**Citrobacter rodentium aceE (Pyruvate dehydrogenase E1 component)**

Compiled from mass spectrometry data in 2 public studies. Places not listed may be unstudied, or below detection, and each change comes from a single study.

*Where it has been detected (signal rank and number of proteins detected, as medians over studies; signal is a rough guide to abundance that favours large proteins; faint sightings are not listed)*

colon epithelium (Mus musculus with Citrobacter rodentium): rank 3000 of 6300 (1 study)

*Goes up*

EpCAM+ colonic epithelial cells sorted from distal colon of C57BL/6 mice | wild-type C. rodentium-attached cells (6 dpi) vs uninfected | 20× (n=3)
EpCAM+ colonic epithelial cells sorted from distal colon of C57BL/6 mice | CRM12 C. rodentium-attached cells (6 dpi) vs uninfected | 8.2× (n=3)
EpCAM+ colonic epithelial cells sorted from distal colon of C57BL/6 mice | C. rodentium-attached vs non-attached cells, wild-type infection at 6 dpi | 12× (n=3)
EpCAM+ colonic epithelial cells sorted from distal colon of C57BL/6 mice | C. rodentium-attached vs non-attached cells, CRM12 infection at 6 dpi | 4.8× (n=3)